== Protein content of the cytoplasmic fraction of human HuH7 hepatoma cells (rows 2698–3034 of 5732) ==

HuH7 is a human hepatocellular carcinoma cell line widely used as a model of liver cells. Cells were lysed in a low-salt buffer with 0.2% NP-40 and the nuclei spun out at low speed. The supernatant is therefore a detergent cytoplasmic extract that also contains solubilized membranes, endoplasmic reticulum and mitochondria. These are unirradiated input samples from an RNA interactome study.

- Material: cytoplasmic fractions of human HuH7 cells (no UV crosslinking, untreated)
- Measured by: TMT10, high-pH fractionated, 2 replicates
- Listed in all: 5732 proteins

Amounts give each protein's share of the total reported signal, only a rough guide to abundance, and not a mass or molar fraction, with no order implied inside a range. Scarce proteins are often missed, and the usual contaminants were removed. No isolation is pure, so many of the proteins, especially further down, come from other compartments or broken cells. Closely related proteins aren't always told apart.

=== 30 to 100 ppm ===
- A0A0A6YYB7 – Rap guanine nucleotide exchange factor 6
- AACS [Q86V21]
- ABCC4 [O15439]
- ABI1 [A0A0A0MRT6]
- ADI1 [Q9BV57]
- AFTPH [Q6ULP2]
- AGMAT [Q9BSE5]
- AGO2 [Q9UKV8]
- AIFM2 [Q9BRQ8]
- AK4 [P27144]
- AKAP8 [O43823]
- AKAP8L [Q9ULX6]
- AKR7A2 [H3BLU7]
- ALAS1 [P13196]
- ALKBH5 [Q6P6C2]
- AMFR [Q9UKV5]
- ANAPC2 [Q9UJX6]
- ANAPC5 [F5H0F9]
- ANKS1A [Q92625]
- ANPEP [P15144]
- APIP [Q96GX9]
- ARHGAP45 [Q92619]
- ARID4B [Q4LE39]
- ARK2N [A0A087WVF1]
- ARPC3 [O15145]
- ATG16L1 [E7EVC7]
- ATG5 [Q9H1Y0]
- ATM [Q13315]
- ATP7B [B7ZLR4]
- ATR [Q13535]
- B4GALT1 [P15291]
- BAIAP2 [Q9UQB8]
- BICC1 [Q9H694]
- BLVRB [P30043]
- BTF3L4 [Q96K17]
- BUD13 [Q9BRD0]
- C19orf53 [Q9UNZ5]
- CADPS2 [A0A087X1P3]
- CAMSAP2 [Q08AD1]
- CAPZA2 [P47755]
- CAVIN2 [O95810]
- CBX1 [J3KS05]
- CCDC12 [Q8WUD4]
- CCNL2 [Q96S94]
- CD276 [A0A0C4DGH0]
- CDC45 [O75419]
- CDK17 [Q00537]
- CDK5RAP1 [Q96SZ6]
- CEP170B [J3KQR7]
- CEP350 [Q5VT06]
- CFAP298 [P57076]
- CHMP1B [Q7LBR1]
- CHMP3 [Q9Y3E7]
- CHST3 [Q7LGC8]
- CLCN3 [A0A087WU31]
- CLCN7 [P51798]
- CLDN1 [O95832]
- CNBP [P62633]
- CNOT9 [Q92600]
- COASY [Q13057]
- COBLL1 [A0A0D9SG04]
- COCH [G3V4C4]
- COIL [P38432]
- COMT [P21964]
- COQ5 [Q5HYK3]
- CORO7 [A0A0A6YYL4]
- CPOX [P36551]
- CST3 [P01034]
- CTNNBL1 [A0A087WUB9]
- CYC1 [P08574]
- CYP27A1 [Q02318]
- CZIB [Q9NWV4]
- DAD1 [F5GXX5]
- DBR1 [Q9UK59]
- DCBLD1 [Q8N8Z6]
- DCK [P27707]
- DCP1B [Q8IZD4]
- DCTN4 [Q9UJW0]
- DDI2 [Q5TDH0]
- DDX39A [O00148]
- DGCR8 [Q8WYQ5]
- DHX8 [Q14562]
- DLGAP4 [A0A0B4J2C2]
- DNAAF5 [Q86Y56]
- DNAJA3 [Q96EY1]
- DNAJB4 [Q9UDY4]
- DRAP1 [C9JCC6]
- DTD2 [Q96FN9]
- DTNA [Q9Y4J8]
- EBP [Q15125]
- EGLN1 [Q9GZT9]
- ELOVL5 [A0A0A0MTI6]
- EML3 [B7WPE2]
- EPS8L3 [Q8TE67]
- ERCC2 [A8MX75]
- ETNK1 [H0YH69]
- EXOSC8 [Q96B26]
- FABP1 [A8MW49]
- FPGT [O14772]
- FRK [P42685]
- GALE [Q14376]
- GBP2 [P32456]
- GDAP1 [Q8TB36]
- GNA11 [P29992]
- GNAS [P63092]
- GNE [Q9Y223]
- GNPAT [O15228]
- GPR108 [Q9NPR9]
- GRWD1 [Q9BQ67]
- GTF3C3 [Q9Y5Q9]
- H1-4 [P10412]
- HDAC1 [Q13547]
- HDHD2 [K7EQD2]
- HEG1 [Q9ULI3]
- HLCS [P50747]
- HMGA2 [P52926]
- HNRNPA0 [Q13151]
- HOMER3 [Q9NSC5]
- HS2ST1 [Q7LGA3]
- HSPA13 [P48723]
- IFIT5 [Q13325]
- IGSF3 [O75054]
- IK [Q13123]
- IL1RAP [Q9NPH3]
- ILVBL [A1L0T0]
- IMUP [Q9GZP8]
- ITPR1 [Q14643]
- KDM2A [I3VM54]
- KEAP1 [K7ESE0]
- KIAA2013 [Q8IYS2]
- KIF1C [O43896]
- KIFBP [Q96EK5]
- KIFC3 [B7Z896]
- KLHDC4 [Q8TBB5]
- KNSTRN [V9GY01]
- KPNA4 [O00629]
- LENG8 [Q96PV6]
- LGR4 [Q9BXB1]
- LIG4 [A0A0C4DGV9]
- LIMD1 [Q9UGP4]
- LMAN2L [Q9H0V9]
- LPCAT3 [Q6P1A2]
- LPIN2 [Q92539]
- LRRC8D [Q7L1W4]
- LRRFIP2 [Q9Y608]
- LSM2 [Q9Y333]
- LUC7L [Q9NQ29]
- LZTFL1 [Q9NQ48]
- MAP2K4 [P45985]
- MBOAT7 [Q96N66]
- MCU [Q8NE86]
- METTL13 [Q8N6R0]
- METTL5 [B8ZZC8]
- MGRN1 [B4DR12]
- MGST1 [P10620]
- MIB1 [Q86YT6]
- MICU1 [Q9BPX6]
- MINPP1 [Q9UNW1]
- MIOS [Q9NXC5]
- MLF2 [Q15773]
- MPST [P25325]
- MPZL1 [O95297]
- MRE11A [F8W7U8]
- MRPS11 [P82912]
- MRPS26 [Q9BYN8]
- MSTO1 [Q9BUK6]
- MTARC1 [Q5VT66]
- MTMR1 [F8WA39]
- MTMR12 [Q9C0I1]
- MTMR6 [Q9Y217]
- MTMR9 [Q96QG7]
- MTO1 [Q9Y2Z2]
- MYD88 [Q99836]
- NAA10 [P41227]
- NAA16 [Q6N069]
- NCAPG2 [H0Y6U5]
- NCK2 [O43639]
- NDC1 [Q9BTX1]
- NDUFA10 [A0A087WXC5]
- NDUFA9 [Q16795]
- NDUFAF1 [Q9Y375]
- NDUFAF2 [Q8N183]
- NDUFAF4 [Q9P032]
- NEK9 [Q8TD19]
- NF1 [P21359]
- NFKBIB [G5E9C2]
- NHLRC2 [Q8NBF2]
- NID1 [P14543]
- NKIRAS1 [Q9NYS0]
- NOA1 [Q8NC60]
- NOL7 [Q9UMY1]
- NOP16 [Q9Y3C1]
- NT5DC2 [Q9H857]
- NUDCD3 [Q8IVD9]
- NUF2 [E9PQC4]
- NUP54 [Q7Z3B4]
- OBSL1 [A6NN50]
- ORC5 [O43913]
- OTULIN [Q96BN8]
- OXR1 [Q8N573]
- P3H2 [Q8IVL5]
- PANK4 [Q9NVE7]
- PARVA [J3KNQ4]
- PAWR [Q96IZ0]
- PCDHB3 [Q9Y5E6]
- PDCD5 [O14737]
- PDXK [F2Z2Y4]
- PDXP [Q96GD0]
- PFDN2 [Q9UHV9]
- PHKB [Q93100]
- PI4K2B [Q8TCG2]
- PLD3 [Q8IV08]
- PLXNA2 [O75051]
- PML [P29590]
- PNO1 [Q9NRX1]
- POFUT2 [Q9Y2G5]
- POLR1C [O15160]
- POLR2E [A0A087WWX0]
- POLR3D [P05423]
- POLR3E [A0A0C4DH01]
- PON2 [A0A0J9YXF2]
- PPP1CB [P62140]
- PPP1R8 [Q12972]
- PPP4R3B [Q5MIZ7]
- PRCC [Q92733]
- PREPL [Q4J6C6]
- PRKCA [P17252]
- PSAP [C9JIZ6]
- PTPA [Q15257]
- PTPRK [Q15262]
- RAB5A [P20339]
- RABGAP1L [Q5R372]
- RAC1 [P63000]
- RALGAPA2 [Q2PPJ7]
- RANBP9 [Q96S59]
- RAPGEF1 [Q13905]
- RB1CC1 [Q8TDY2]
- RBKS [Q9H477]
- RBPJ [Q06330]
- REL [Q04864]
- RIOK1 [Q9BRS2]
- RMND1 [Q9NWS8]
- RP2 [O75695]
- RPAP1 [Q9BWH6]
- RPRD2 [Q5VT52]
- RPUSD3 [Q6P087]
- RRS1 [Q15050]
- RSRC1 [H7C5Q0]
- RTKN [Q9BST9]
- SAP18 [O00422]
- SC5D [O75845]
- SCAMP4 [Q969E2]
- SCFD2 [Q8WU76]
- SDC2 [P34741]
- SDF2L1 [Q9HCN8]
- SEC14L1 [K7EJ08]
- SEL1L [Q9UBV2]
- SETX [Q7Z333]
- SH3BP1 [Q9Y3L3]
- SLC17A5 [Q9NRA2]
- SLC25A4 [P12235]
- SLC29A2 [Q14542]
- SLC30A7 [Q8NEW0]
- SLC39A11 [J3QLB2]
- SMAP1 [Q8IYB5]
- SMCHD1 [A6NHR9]
- SMG6 [Q86US8]
- SMNDC1 [O75940]
- SMPDL3A [Q92484]
- SNAP29 [O95721]
- SNW1 [G3V3A4]
- SNX27 [Q96L92]
- SNX4 [O95219]
- SRSF11 [Q05519]
- SSR3 [C9JA28]
- STRN4 [F5GYK2]
- STXBP2 [A0A087WWS7]
- SUCO [Q9UBS9]
- SUMO1 [B8ZZN6]
- SUMO2 [P61956]
- SYVN1 [Q86TM6]
- TACC2 [E7EMZ9]
- TBL1XR1 [Q9BZK7]
- TCEB1 [E5RHG8]
- TCEB3 [A0A024RAC6]
- TDP2 [O95551]
- TGFBR2 [P37173]
- THNSL1 [Q8IYQ7]
- THOC2 [Q8NI27]
- TIMM17B [O60830]
- TIMM21 [Q9BVV7]
- TLE3 [A0A0D9SES8]
- TMEM106B [Q9NUM4]
- TMEM165 [Q9HC07]
- TMEM168 [Q9H0V1]
- TMEM181 [Q9P2C4]
- TMEM237 [Q96Q45]
- TMEM245 [Q9H330]
- TMEM248 [Q9NWD8]
- TNIK [Q9UKE5]
- TOR1AIP2 [Q8NFQ8]
- TPX2 [Q9ULW0]
- TRIM5 [Q9C035]
- TRMT11 [Q7Z4G4]
- TRRAP [F2Z2U4]
- TSEN34 [A0A024R4N9]
- TSEN54 [Q7Z6J9]
- TSPAN14 [Q8NG11]
- TSPAN3 [O60637]
- TTC1 [Q99614]
- TTC4 [O95801]
- TUBA1C [F5H5D3]
- TUT4 [Q5TAX3]
- TXNRD2 [A0A096LNN4]
- UBA3 [Q8TBC4]
- UBE2E1 [C9J2P0]
- UBE2S [Q16763]
- UBR2 [Q8IWV8]
- UBR7 [Q8N806]
- UCK2 [Q9BZX2]
- UNG [P13051]
- UROD [P06132]
- USE1 [Q9NZ43]
- UTP3 [Q9NQZ2]
- VPS28 [E9PQR7]
- WDR26 [Q9H7D7]
- WDR33 [Q9C0J8]
- WDR4 [P57081]
- WDR43 [Q15061]
- WDR77 [Q9BQA1]
- WDR82 [Q6UXN9]
- WRN [Q14191]
- WWP2 [O00308]
- YPEL5 [P62699]
- YTHDF1 [Q9BYJ9]
- ZCCHC8 [Q6NZY4]
- ZMIZ1 [F6WR09]